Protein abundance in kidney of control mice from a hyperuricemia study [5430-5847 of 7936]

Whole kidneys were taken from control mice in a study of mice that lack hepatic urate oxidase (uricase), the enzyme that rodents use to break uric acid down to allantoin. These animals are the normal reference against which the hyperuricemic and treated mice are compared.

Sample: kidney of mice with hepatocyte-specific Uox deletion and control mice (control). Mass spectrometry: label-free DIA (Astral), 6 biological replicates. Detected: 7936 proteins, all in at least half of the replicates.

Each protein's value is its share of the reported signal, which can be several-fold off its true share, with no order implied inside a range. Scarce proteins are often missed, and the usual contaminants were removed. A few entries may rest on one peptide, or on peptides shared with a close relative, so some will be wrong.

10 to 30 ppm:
A0A0M5KS39 (B2 18-5 anti-human butyrylcholinesterase (BChE) light chain variable region); Aagab (Alpha- and gamma-adaptin-binding protein p34) [Q8R2R3]; Abca9 (ATP-binding cassette sub-family A member 9) [Q8K449]; Abcc6 (ATP-binding cassette sub-family C member 6) [Q9R1S7]; Abhd2 (Monoacylglycerol lipase ABHD2) [Q9QXM0]; Adap1 (ArfGAP with dual PH domains 1) [E9PY16]; Adgrf5 (Adhesion G protein-coupled receptor F5) [G5E8Q8]; Afap1l1 (Actin filament-associated protein 1-like 1) [Q8BZI0]; Afap1l2 (Actin filament-associated protein 1-like 2) [Q5DTU0]; Aftph (Aftiphilin) [Q80WT5]; Ahdc1 (Transcription factor Gibbin) [Q6PAL7]; AI182371 (Expressed sequence AI182371) [A0A2I3BQE1]; Aifm2 (Ferroptosis suppressor protein 1) [Q8BUE4]; Airim (AFG2-interacting ribosome maturation factor) [Q499E6]; Akap10 (A-kinase anchor protein 10, mitochondrial) [O88845]; Akr1c12 (Aldo-keto reductase family 1, member C12) [Q91X42]; Akt1 (RAC-alpha serine/threonine-protein kinase) [P31750]; Akt1s1 (Proline-rich AKT1 substrate 1) [Q9D1F4]; Alg1 (Chitobiosyldiphosphodolichol beta-mannosyltransferase) [Q921Q3]; Alg12 (Dol-P-Man:Man(7)GlcNAc(2)-PP-Dol alpha-1,6-mannosyltransferase) [Q8VDB2]; Alg13 (UDP-N-acetylglucosamine transferase subunit ALG13) [Q9D8C3]; Alkbh3 (Alpha-ketoglutarate-dependent dioxygenase alkB homolog 3) [Q8K1E6]; Alox5ap (Arachidonate 5-lipoxygenase-activating protein) [P30355]; Als2 (Alsin) [Q920R0]; Ankhd1 (Ankyrin repeat and KH domain containing 1) [E9PUR0]; Arhgap31 (Rho GTPase-activating protein 31) [A6X8Z5]; Arhgap45 (Rho GTPase-activating protein 45) [Q3TBD2]; Arhgef10l (Rho guanine nucleotide exchange factor 10-like protein) [A2AWP8]; Arhgef6 (Rho guanine nucleotide exchange factor 6) [Q8K4I3].
Arid1b (AT-rich interactive domain-containing protein 1B) [E9Q4N7]; Arid3b (AT-rich interactive domain-containing protein 3B) [Q9Z1N7]; Armc6 (Armadillo repeat-containing protein 6) [Q8BNU0]; Armc8 (Armadillo repeat-containing protein 8) [Q9DBR3]; Asap1 (Arf-GAP with SH3 domain, ANK repeat and PH domain-containing protein 1) [Q9QWY8]; Atp13a4 (Probable cation-transporting ATPase 13A4) [Q5XF90]; Atrnl1 (Attractin-like protein 1) [Q6A051]; B3glct (Beta-1,3-glucosyltransferase) [Q8BHT6]; Basp1 (Brain acid soluble protein 1) [Q91XV3]; Bcas3 (BCAS3 microtubule associated cell migration factor) [Q8CCN5]; Bcl2l2 (Bcl-2-like protein 2) [P70345]; Bcr (Breakpoint cluster region protein) [Q6PAJ1]; Bicral (BRD4-interacting chromatin-remodeling complex-associated protein-like) [Q8CHH5]; Bloc1s4 (Biogenesis of lysosome-related organelles complex 1 subunit 4) [Q8VED2]; Bltp3b (Bridge-like lipid transfer protein family member 3B) [A2RSJ4]; Bmpr2 (Bone morphogenetic protein receptor type-2) [O35607]; Bpifa2 (BPI fold-containing family A member 2) [P07743]; Brix1 (Ribosome biogenesis protein BRX1 homolog) [Q9DCA5]; C1qtnf2 (Complement C1q tumor necrosis factor-related protein 2) [Q9D8U4]; C1ra (Complement C1r-A subcomponent) [Q8CG16]; C2 (Complement C2) [P21180]; C2cd2 (C2 domain-containing protein 2) [E9Q3C1]; C7 (Complement component C7) [D3YXF5]; C8a (Complement component C8 alpha chain) [Q8K182]; Ca5a (Carbonic anhydrase 5A, mitochondrial) [P23589]; Calcoco1 (Calcium-binding and coiled-coil domain-containing protein 1) [Q8CGU1]; Capn5 (Calpain-5) [O08688]; Cav2 (Caveolin-2) [Q9WVC3]; Ccdc43 (Coiled-coil domain-containing protein 43) [Q9CR29].
Cd302 (CD302 antigen) [Q9DCG2]; Cdc16 (Cell division cycle protein 16 homolog) [Q8R349]; Cdc23 (Cell division cycle protein 23 homolog) [Q8BGZ4]; Cdk2ap1 (Cyclin-dependent kinase 2-associated protein 1) [O35207]; Cdkal1 (Threonylcarbamoyladenosine tRNA methylthiotransferase) [Q91WE6]; Cemip2 (Cell surface hyaluronidase) [Q5FWI3]; Ces2b (Carboxylic ester hydrolase) [Q6PDB7]; Cfdp1 (Craniofacial development protein 1) [O88271]; Cfhr1 (Complement factor H-related 1) [Q61406]; Chga (Chromogranin-A) [P26339]; Chia (Acidic mammalian chitinase) [Q91XA9]; Chil4 (Chitinase-like protein 4) [Q91Z98]; Chm (Rab proteins geranylgeranyltransferase component A 1) [Q9QXG2]; Chmp7 (Charged multivesicular body protein 7) [Q8R1T1]; Ciao2a (Cytosolic iron-sulfur assembly component 2A) [Q9DCL2]; Cideb (Lipid transferase CIDEB) [O70303]; Clp1 (Polyribonucleotide 5'-hydroxyl-kinase Clp1) [Q99LI9]; Cmtm6 (CKLF-like MARVEL transmembrane domain-containing protein 6) [Q9CZ69]; Cnnm3 (Metal transporter CNNM3) [Q32NY4]; Cntfr (Ciliary neurotrophic factor receptor subunit alpha) [O88507]; Cog8 (Conserved oligomeric Golgi complex subunit 8) [Q9JJA2]; Cops7b (COP9 signalosome complex subunit 7b) [Q8BV13]; Cox11 (Cytochrome c oxidase assembly protein COX11, mitochondrial) [Q6P8I6]; Cpa3 (Mast cell carboxypeptidase A) [P15089]; Cpsf4 (Cleavage and polyadenylation specificity factor subunit 4) [B2LVG5]; Cpsf7 (Cleavage and polyadenylation specificity factor subunit 7) [Q8BTV2]; Crppa (D-ribitol-5-phosphate cytidylyltransferase) [Q5RJG7]; Ctdspl2 (CTD small phosphatase-like protein 2) [Q8BG15]; Ctnna2 (Catenin alpha-2) [Q61301].
Cybc1 (Cytochrome b-245 chaperone 1) [Q3TYS2]; Cyp7b1 (Cytochrome P450 7B1) [Q60991]; Dennd3 (DENN domain-containing protein 3) [A2RT67]; Dido1 (Death-inducer obliterator 1) [Q8C9B9]; Dis3l (DIS3-like exonuclease 1) [Q8C0S1]; Dlgap4 (Disks large-associated protein 4) [B1AZP2]; Dmxl2 (DmX-like protein 2) [Q8BPN8]; Dnaja4 (DnaJ homolog subfamily A member 4) [Q9JMC3]; Dnajc1 (DnaJ homolog subfamily C member 1) [Q61712]; Dnajc24 (DnaJ homolog subfamily C member 24) [Q91ZF0]; Dnajc6 (Auxilin) [Q80TZ3]; Dnase2 (Deoxyribonuclease-2-alpha) [P56542]; Dsg2 (Desmoglein-2) [O55111]; Dtnbp1 (Dysbindin) [Q91WZ8]; Dym (Dymeclin) [Q8CHY3]; Ebna1bp2 (Probable rRNA-processing protein EBP2) [Q9D903]; Edc3 (Enhancer of mRNA-decapping protein 3) [Q8K2D3]; Eef1akmt2 (EEF1A lysine methyltransferase 2) [Q9D853]; Efemp2 (EGF-containing fibulin-like extracellular matrix protein 2) [Q9WVJ9]; Eif1a (Eukaryotic translation initiation factor 1A) [Q60872]; Eif4e2 (Eukaryotic translation initiation factor 4E type 2) [Q8BMB3]; Enpp4 (Bis(5'-adenosyl)-triphosphatase enpp4) [Q8BTJ4]; Ercc2 (General transcription and DNA repair factor IIH helicase subunit XPD) [O08811]; Esam (Endothelial cell-selective adhesion molecule) [Q925F2]; Evl (Ena/VASP-like protein) [P70429]; Evpl (Envoplakin) [Q9D952]; Exog (Nuclease EXOG, mitochondrial) [Q8C163]; Exosc5 (Exosome complex component RRP46) [Q9CRA8]; Exosc9 (Exosome complex component RRP45) [Q9JHI7].
F8TZM2 (Polyprotein); Fads2 (Acyl-CoA 6-desaturase) [Q9Z0R9]; Fam151b (Protein FAM151B) [D3YUE4]; Fam161a (Protein FAM161A) [Q8QZV6]; Fas (Tumor necrosis factor receptor superfamily member 6) [P25446]; Fbln2 (Fibulin-2) [P37889]; Fbxo4 (F-box only protein 4) [Q8CHQ0]; Fen1 (Flap endonuclease 1) [P39749]; Fer (Tyrosine-protein kinase Fer) [P70451]; Fgd4 (FYVE, RhoGEF and PH domain-containing protein 4) [Q91ZT5]; Fut11 (GDP-fucose protein O-fucosyltransferase 4) [Q8BHC9]; Gabpa (GA-binding protein alpha chain) [Q00422]; Gbp6 (Guanylate-binding protein 6) [A0A0G2JDV3]; Gbp9 (Guanylate-binding protein 9) [Q8BTS3]; Gimap5 (GTPase IMAP family member 5) [Q8BWF2]; Gm43218 (Immunoglobulin kappa variable 8-16) [A0A075B5N6]; Gmfg (Glia maturation factor gamma) [Q9ERL7]; Golph3l (Golgi phosphoprotein 3-like) [Q8R088]; Gorasp1 (Golgi reassembly-stacking protein 1) [Q91X51]; Gpr107 (Protein GPR107) [Q8BUV8]; Grk6 (G protein-coupled receptor kinase 6) [O70293]; Gstm4 (Glutathione S-transferase Mu 4) [Q8R5I6]; Gtf2a1 (Transcription initiation factor IIA subunit 1) [Q99PM3]; Gtpbp10 (GTP-binding protein 10) [Q8K013]; Hemk1 (MTRF1L release factor glutamine methyltransferase) [Q921L7]; Homer3 (Homer protein homolog 3) [Q99JP6]; Hsd17b7 (3-keto-steroid reductase/17-beta-hydroxysteroid dehydrogenase 7) [O88736]; Hspa13 (Heat shock 70 kDa protein 13) [Q8BM72]; Hyal2 (Hyaluronidase-2) [O35632].
Hycc1 (Hyccin) [Q6P9N1]; Ifit1 (Antiviral innate immune response effector IFIT1) [Q64282]; Ift172 (Intraflagellar transport protein 172 homolog) [Q6VH22]; Ift70b (Intraflagellar transport protein 70B) [Q9CY00]; Ighv1-18 (Immunoglobulin heavy variable V1-18) [A0A0A6YXN4]; Ighv1-5 (Immunoglobulin heavy variable V1-5) [A0A075B5T5]; Igkv4-63 (Immunoglobulin kappa variable 4-63) [A0A075B5M1]; Impact (Protein IMPACT) [O55091]; Impdh1 (Inosine-5'-monophosphate dehydrogenase 1) [P50096]; Inf2 (Inverted formin-2) [Q0GNC1]; Irf2bp1 (Interferon regulatory factor 2-binding protein 1) [Q8R3Y8]; Islr (Immunoglobulin superfamily containing leucine-rich repeat protein) [Q6GU68]; Itfg1 (T-cell immunomodulatory protein) [Q99KW9]; Itfg2 (KICSTOR complex protein ITFG2) [Q91WI7]; Itpk1 (Inositol-tetrakisphosphate 1-kinase) [Q8BYN3]; Itpkb (Kinase) [B2RXC2]; Kctd12b (Potassium channel tetramerisation domain containing 12b) [Q8C7J6]; Kdm5c (Lysine-specific demethylase 5C) [P41230]; Kidins220 (Kinase D-interacting substrate 220) [A0A1Y7VME9]; Kif16b (Kinesin-like protein KIF16B) [B1AVY7]; Kif3a (Kinesin-like protein KIF3A) [P28741]; Kirrel1 (Kin of IRRE-like protein 1) [Q80W68]; Klc1 (Kinesin light chain 1) [O88447]; Klhl42 (Kelch-like protein 42) [Q8BFQ9]; Larp4b (La-related protein 4B) [Q6A0A2]; Las1l (Ribosomal biogenesis protein LAS1L) [A2BE28]; Lrch1 (Leucine-rich repeat and calponin homology domain-containing protein 1) [P62046]; Mab21l4 (Protein mab-21-like 4) [Q8CEZ4]; Mad1l1 (Mitotic spindle assembly checkpoint protein MAD1) [Q9WTX8].
Mad2l1 (Mitotic spindle assembly checkpoint protein MAD2A) [Q9Z1B5]; Man2a2 (Alpha-mannosidase 2x) [Q8BRK9]; Mapk12 (Mitogen-activated protein kinase 12) [O08911]; Mark3 (MAP/microtubule affinity-regulating kinase 3) [Q03141]; Marveld1 (MARVEL domain-containing protein 1) [Q7TQJ1]; Masp1 (Mannan-binding lectin serine protease 1) [P98064]; Mcm3ap (Germinal-center associated nuclear protein) [Q9WUU9]; Mcrip2 (MAPK regulated corepressor interacting protein 2) [Q9CQB2]; Mfap1a (Microfibrillar-associated protein 1A) [C0HKD8]; Mfap4 (Microfibril-associated glycoprotein 4) [Q9D1H9]; Mgat3 (Beta-1,4-mannosyl-glycoprotein 4-beta-N-acetylglucosaminyltransferase) [Q10470]; Mgl2 (Macrophage galactose N-acetyl-galactosamine specific lectin 2) [Q8JZN1]; Mical1 ([F-actin]-monooxygenase MICAL1) [Q8VDP3]; Mical3 ([F-actin]-monooxygenase MICAL3) [Q8CJ19]; Mif4gd (MIF4G domain-containing protein) [Q3UBZ5]; mKIAA1466 (MKIAA1466 protein) [Q80TD1]; Mlxipl (Carbohydrate-responsive element-binding protein) [Q99MZ3]; Mmadhc (Cobalamin trafficking protein CblD) [Q99LS1]; Mras (Ras-related protein M-Ras) [O08989]; Mrm2 (rRNA methyltransferase 2, mitochondrial) [Q9CPY0]; Mtfmt (Methionyl-tRNA formyltransferase, mitochondrial) [Q9D799]; Mthfd1l (Monofunctional C1-tetrahydrofolate synthase, mitochondrial) [Q3V3R1]; Mto1 (5-taurinomethyluridine-[tRNA] synthase subunit MTO1, mitochondrial) [Q923Z3]; Myo9b (Unconventional myosin-IXb) [Q9QY06]; Naa16 (N-alpha-acetyltransferase 16, NatA auxiliary subunit) [Q9DBB4]; Nacc1 (Nucleus accumbens-associated protein 1) [Q7TSZ8]; Nat10 (RNA cytidine acetyltransferase) [Q8K224]; Natd1 (Protein NATD1) [Q9DBW3]; Nbeal1 (Neurobeachin like 1) [E9PYP2].
ND4 (NADH-ubiquinone oxidoreductase chain 4) [A3E4B6]; Ndc1 (Nucleoporin NDC1) [Q8VCB1]; Nexn (Nexilin) [Q7TPW1]; Nfkb2 (Nuclear factor NF-kappa-B p100 subunit) [Q9WTK5]; Nipbl (Nipped-B-like protein) [Q6KCD5]; Nlrp14 (NACHT, LRR and PYD domains-containing protein 14) [Q6B966]; Nrbp2 (Nuclear receptor-binding protein 2) [Q91V36]; Ntan1 (Protein N-terminal asparagine amidohydrolase) [Q64311]; Nup35 (Nucleoporin NUP35) [Q8R4R6]; Nus1 (Dehydrodolichyl diphosphate synthase complex subunit Nus1) [Q99LJ8]; Olfr1458 (Olfactory receptor) [A0A1L1SSD5]; Osbpl10 (Oxysterol-binding protein-related protein 10) [S4R1M9]; Ostm1 (Osteopetrosis-associated transmembrane protein 1) [Q8BGT0]; Otud4 (OTU domain-containing protein 4) [B2RRE7]; Otud6b (Deubiquitinase OTUD6B) [Q8K2H2]; P4ha2 (Prolyl 4-hydroxylase subunit alpha-2) [Q60716]; Pak1ip1 (p21-activated protein kinase-interacting protein 1) [Q9DCE5]; Pan3 (PAN2-PAN3 deadenylation complex subunit Pan3) [Q640Q5]; Parp12 (Protein mono-ADP-ribosyltransferase PARP12) [Q8BZ20]; Pax5 (Paired box protein Pax-5) [Q02650]; Pax8 (Paired box protein Pax-8) [Q00288]; Pbrm1 (Protein polybromo-1) [Q8BSQ9]; Pcif1 (mRNA (2'-O-methyladenosine-N(6)-)-methyltransferase) [P59114]; Pcmtd2 (Protein-L-isoaspartate O-methyltransferase domain-containing protein 2) [Q8BHD8]; Pcnt (Pericentrin) [P48725]; Pcolce (Procollagen C-endopeptidase enhancer 1) [Q61398]; Pde1a (Dual specificity calcium/calmodulin-dependent 3',5'-cyclic nucleotide phosphodiesterase 1A) [Q61481]; Pdlim3 (PDZ and LIM domain protein 3) [O70209]; Pdlim4 (PDZ and LIM domain protein 4) [P70271].
Pex2 (Peroxisome biogenesis factor 2) [P55098]; Pex39 (Peroxisomal biogenesis factor 39) [Q9D727]; Pex7 (Peroxisomal targeting signal 2 receptor) [P97865]; Pfn3 (Profilin-3) [Q9DAD6]; Pgk2 (Phosphoglycerate kinase 2) [P09041]; Phactr2 (Phosphatase and actin regulator) [A1L3S9]; Phax (Phosphorylated adapter RNA export protein) [Q9JJT9]; Phc2 (Polyhomeotic-like protein 2) [Q9QWH1]; Pi4kb (Phosphatidylinositol 4-kinase beta) [Q8BKC8]; Pigo (GPI ethanolamine phosphate transferase 3, catalytic subunit) [Q9JJI6]; Pigq (Phosphatidylinositol N-acetylglucosaminyltransferase subunit Q) [Q9QYT7]; Pigr (Polymeric immunoglobulin receptor) [O70570]; Pik3c3 (Phosphatidylinositol 3-kinase catalytic subunit type 3) [Q6PF93]; Pip4k2b (Phosphatidylinositol 5-phosphate 4-kinase type-2 beta) [Q80XI4]; Plbd1 (Phospholipase B-like 1) [Q8VCI0]; Plek (Pleckstrin) [Q9JHK5]; Plekhg3 (Pleckstrin homology domain-containing family G member 3) [Q4VAC9]; Plgrkt (Plasminogen receptor (KT)) [Q9D3P8]; Plod1 (Procollagen-lysine,2-oxoglutarate 5-dioxygenase 1) [Q9R0E2]; Plod2 (Procollagen-lysine,2-oxoglutarate 5-dioxygenase 2) [Q9R0B9]; Plrg1 (Pleiotropic regulator 1) [Q922V4]; Plscr3 (Phospholipid scramblase 3) [Q9JIZ9]; Pms1 (PMS1 homolog 1, mismatch repair system component) [Q8K119]; Pol (LINE-1 retrotransposable element ORF2 protein) [P11369]; Pold1 (DNA polymerase delta catalytic subunit) [P52431]; Polq (DNA polymerase theta) [Q8CGS6]; Polr1c (DNA-directed RNA polymerases I and III subunit RPAC1) [P52432]; Polr3a (DNA-directed RNA polymerase subunit) [B2RXC6]; Ppip5k2 (Inositol hexakisphosphate and diphosphoinositol-pentakisphosphate kinase 2) [Q6ZQB6].
Ppm1k (Protein phosphatase Mn(2+)-dependent 1K) [Q8BXN7]; Ppp1r10 (Serine/threonine-protein phosphatase 1 regulatory subunit 10) [Q80W00]; Ppp1r8 (Nuclear inhibitor of protein phosphatase 1) [Q8R3G1]; Ppp1r9b (Neurabin-2) [Q6R891]; Ppp2r1b (Serine/threonine-protein phosphatase 2A 65 kDa regulatory subunit A beta isoform) [Q7TNP2]; Ppp2r2d (Serine/threonine-protein phosphatase 2A 55 kDa regulatory subunit B delta isoform) [Q925E7]; Ppp2r3a (3222402P14Rik protein) [B2RXC8]; Ppp6r2 (Serine/threonine-protein phosphatase 6 regulatory subunit 2) [Q8R3Q2]; Ppwd1 (Peptidylprolyl isomerase domain and WD repeat-containing protein 1) [Q8CEC6]; Prkci (Protein kinase C iota type) [Q62074]; Prkcz (Protein kinase C zeta type) [Q02956]; Prmt3 (Protein arginine N-methyltransferase 3) [Q922H1]; Prph (Peripherin) [P15331]; Prrc2a (Protein PRRC2A) [Q7TSC1]; Prss8 (Prostasin) [Q9ESD1]; Psmg2 (Proteasome assembly chaperone 2) [Q9EST4]; Psmg4 (Proteasome assembly chaperone 4) [P0C7N9]; Ptar1 (Protein prenyltransferase alpha subunit repeat containing 1) [A0A494B9V8]; Ptpn12 (Tyrosine-protein phosphatase non-receptor type 12) [P35831]; Ptpn14 (Tyrosine-protein phosphatase non-receptor type 14) [Q62130]; Ptpn3 (Tyrosine-protein phosphatase non-receptor type 3) [A2ALK8]; Ptpro (Receptor-type tyrosine-protein phosphatase O) [E9Q612]; Pum1 (Pumilio homolog 1) [Q80U78]; Pum3 (Pumilio homolog 3) [Q8BKS9]; Pxk (PX domain-containing protein kinase-like protein) [Q8BX57]; Q0VG49 (Uncharacterized protein C15orf61 homolog); Q922F6 (Uncharacterized protein); Q9CWB7 (Glutaredoxin-like protein C5orf63 homolog); Qpctl (Glutaminyl-peptide cyclotransferase-like protein) [Q8BH73].
Rab13 (Ras-related protein Rab-13) [Q9DD03]; Rab31 (Ras-related protein Rab-31) [Q921E2]; Rabep1 (Rab GTPase-binding effector protein 1) [O35551]; Ralgapa2 (Ral GTPase-activating protein subunit alpha-2) [A3KGS3]; Rasa1 (RAS p21 protein activator 1) [E9PYG6]; Rbm26 (RNA-binding protein 26) [Q6NZN0]; Reg1 (Lithostathine-1) [P43137]; Retreg3 (Reticulophagy regulator 3) [Q9CQV4]; Rhod (Rho-related GTP-binding protein RhoD) [P97348]; Rhpn1 (Rhophilin-1) [Q61085]; Rhpn2 (Rhophilin-2) [Q8BWR8]; Ripor1 (Rho family-interacting cell polarization regulator 1) [Q68FE6]; Rit1 (GTP-binding protein Rit1) [P70426]; Rnaseh2a (Ribonuclease H2 subunit A) [Q9CWY8]; Rnf126 (E3 ubiquitin-protein ligase RNF126) [Q91YL2]; Rnf7 (RING-box protein 2) [Q9WTZ1]; Rps6ka4 (Ribosomal protein S6 kinase alpha-4) [Q9Z2B9]; Rps6kb1 (Ribosomal protein S6 kinase beta-1) [Q8BSK8]; Rps6kb2 (Ribosomal protein S6 kinase beta-2) [Q9Z1M4]; Rrp9 (U3 small nucleolar RNA-interacting protein 2) [Q91WM3]; Rtf1 (RNA polymerase-associated protein RTF1 homolog) [A2AQ19]; Rwdd4 (RWD domain-containing protein 4) [Q9CPR1]; Sap30 (Histone deacetylase complex subunit SAP30) [O88574]; Sap30l (Histone deacetylase complex subunit SAP30L) [Q5SQF8]; Sbf2 (Myotubularin-related protein 13) [E9PXF8]; Sbno1 (Protein strawberry notch homolog 1) [Q689Z5]; Scaf4 (SR-related and CTD-associated factor 4) [Q7TSH6]; Scarb1 (Scavenger receptor class B member 1) [Q61009]; Scube3 (Signal peptide, CUB and EGF-like domain-containing protein 3) [Q66PY1].
Sema5a (Semaphorin-5A) [Q62217]; Septin10 (Septin-10) [Q8C650]; Serpina3m (Serine protease inhibitor A3M) [Q03734]; Setd7 (Histone-lysine N-methyltransferase SETD7) [Q8VHL1]; Sgsh (N-sulfoglucosamine sulfohydrolase) [Q3URR4]; Sh2d4a (SH2 domain-containing protein 4A) [Q9D7V1]; Sipa1l3 (Signal-induced proliferation-associated 1-like protein 3) [G3X9J0]; Slc17a5 (Sialin) [Q8BN82]; Slc1a1 (Excitatory amino acid transporter 3) [P51906]; Slc25a31 (ADP/ATP translocase 4) [Q3V132]; Slc25a34 (Solute carrier family 25 member 34) [A2ADF7]; Slc25a44 (Solute carrier family 25 member 44) [Q8BGF9]; Slc2a4 (Solute carrier family 2, facilitated glucose transporter member 4) [P14142]; Slc30a5 (Proton-coupled zinc antiporter SLC30A5) [Q8R4H9]; Slc34a3 (Sodium-dependent phosphate transport protein 2C) [Q80SU6]; Slc38a10 (Solute carrier family 38 member 10) [Q5I012]; Slc6a20a (Sodium- and chloride-dependent transporter XTRP3A) [Q8VDB9]; Slco2b1 (Solute carrier organic anion transporter family member 2B1) [Q8BXB6]; Slpi (Antileukoproteinase) [P97430]; Smarca2 (SWI/SNF-related matrix-associated actin-dependent regulator of chromatin subfamily A member 2) [Q6DIC0]; Smim15 (Small integral membrane protein 15) [Q3UTD9]; Smpd1 (Sphingomyelin phosphodiesterase) [Q04519]; Smug1 (Single-strand selective monofunctional uracil DNA glycosylase) [Q6P5C5]; Smyd4 (Protein-lysine N-methyltransferase SMYD4) [Q8BTK5]; Sowahc (Ankyrin repeat domain-containing protein SOWAHC) [Q8C0J6]; Sp1 (Transcription factor Sp1) [O89090]; Srbd1 (S1 RNA-binding domain-containing protein 1) [Q497V5]; Ssr3 (Translocon-associated protein subunit gamma) [Q9DCF9]; Steap2 (Metalloreductase STEAP2) [Q8BWB6].
Steap3 (Metalloreductase STEAP3) [Q8CI59]; Stk10 (Serine/threonine-protein kinase 10) [O55098]; Stk16 (Serine/threonine-protein kinase 16) [O88697]; Stk3 (Serine/threonine-protein kinase 3) [Q9JI10]; Stmn2 (Stathmin-2) [P55821]; Sts (Steryl-sulfatase) [P50427]; Sugp1 (SURP and G-patch domain-containing protein 1) [Q8CH02]; Sumf2 (Inactive C-alpha-formylglycine-generating enzyme 2) [Q8BPG6]; Supt4h1a (Transcription elongation factor SPT4-A) [P63271]; Surf2 (Surfeit locus protein 2) [P09926]; Synrg (Synergin gamma) [Q5SV85]; Syp (Synaptophysin) [Q62277]; Taf10 (Transcription initiation factor TFIID subunit 10) [Q8K0H5]; Taok1 (Serine/threonine-protein kinase TAO1) [Q5F2E8]; Tbc1d22a (TBC1 domain family member 22A) [Q8R5A6]; TCAIM (T-cell activation inhibitor, mitochondrial) [Q66JZ4]; Tcea3 (Transcription elongation factor A protein 3) [P23881]; Tex10 (Testis-expressed protein 10) [Q3URQ0]; Tgfbrap1 (Transforming growth factor-beta receptor-associated protein 1) [Q3UR70]; Timm22 (Mitochondrial import inner membrane translocase subunit Tim22) [Q9CQ85]; Tle5 (TLE family member 5) [P63002]; Tmem165 (Putative divalent cation/proton antiporter TMEM165) [P52875]; Tmem186 (Transmembrane protein 186) [Q9CR76]; Tmem229a (Transmembrane protein 229A) [B9EJI9]; Tmem52b (Transmembrane protein 52B) [Q0VBF2]; Tnfaip2 (Tumor necrosis factor alpha-induced protein 2) [Q61333]; Tp53bp2 (Apoptosis-stimulating of p53 protein 2) [Q8CG79]; Tprkb (EKC/KEOPS complex subunit Tprkb) [Q8QZZ7]; Trim16 (Tripartite motif-containing protein 16) [Q99PP9].
Trir (Telomerase RNA component interacting RNase) [Q9D735]; Trmt5 (tRNA (guanine(37)-N(1))-methyltransferase) [Q9D0C4]; Trmt6 (tRNA (adenine(58)-N(1))-methyltransferase non-catalytic subunit TRM6) [Q8CE96]; Trpm7 (Transient receptor potential cation channel subfamily M member 7) [Q923J1]; Tstd3 (Thiosulfate sulfurtransferase/rhodanese-like domain-containing protein 3) [Q9D0B5]; Ttc7b (Tetratricopeptide repeat protein 7B) [E9Q6P5]; Tubgcp4 (Gamma-tubulin complex component 4) [Q9D4F8]; Tut4 (Terminal uridylyltransferase 4) [B2RX14]; Tvp23b (Golgi apparatus membrane protein TVP23 homolog B) [Q9D8T4]; Txlna (Alpha-taxilin) [Q6PAM1]; Txndc15 (Thioredoxin domain-containing protein 15) [Q6P6J9]; Uba7 (Ubiquitin-like modifier-activating enzyme 7) [Q9DBK7]; Ube2l6 (Ubiquitin/ISG15-conjugating enzyme E2 L6) [Q9QZU9]; Ubp1 (Upstream-binding protein 1) [Q811S7]; Ubqln4 (Ubiquilin-4) [Q99NB8]; Ubr5 (E3 ubiquitin-protein ligase UBR5) [Q80TP3]; Unc93b1 (Protein unc-93 homolog B1) [Q8VCW4]; Upf2 (Regulator of nonsense transcripts 2) [A2AT37]; Uqcc1 (Ubiquinol-cytochrome c reductase complex assembly factor 1) [Q9CWU6]; Utp15 (U3 small nucleolar RNA-associated protein 15 homolog) [Q8C7V3]; Uxs1 (UDP-glucuronic acid decarboxylase 1) [Q91XL3]; Vash1 (Tubulinyl-Tyr carboxypeptidase 1) [Q8C1W1]; Vezf1 (Vascular endothelial zinc finger 1) [Q5SXC4]; Vps39 (Vam6/Vps39-like protein) [Q8R5L3]; Vwa1 (von Willebrand factor A domain-containing protein 1) [Q8R2Z5]; Wdr12 (Ribosome biogenesis protein WDR12) [Q9JJA4]; Wdr35 (WD repeat-containing protein 35) [Q8BND3]; Wfdc2 (WAP four-disulfide core domain protein 2) [Q9DAU7]; Wfs1 (Wolframin) [P56695].
Wipi1 (WD repeat domain phosphoinositide-interacting protein 1) [Q8R3E3]; Wwc2 (Protein WWC2) [Q6NXJ0]; Wwp1 (NEDD4-like E3 ubiquitin-protein ligase WWP1) [Q8BZZ3]; Xiap (E3 ubiquitin-protein ligase XIAP) [Q60989]; Xpr1 (Solute carrier family 53 member 1) [Q9Z0U0]; Xrn1 (5'-3' exoribonuclease 1) [P97789]; Yrdc (Threonylcarbamoyl-AMP synthase) [Q3U5F4]; Zc3h7b (Zinc finger CCCH type containing 7B) [F8VPP8]; Zdhhc17 (Palmitoyltransferase ZDHHC17) [Q80TN5]; Zfyve16 (Zinc finger FYVE domain-containing protein 16) [Q80U44]; Znf330 (Zinc finger protein 330) [Q922H9]; Zswim8 (Zinc finger SWIM domain-containing protein 8) [Q3UHH1].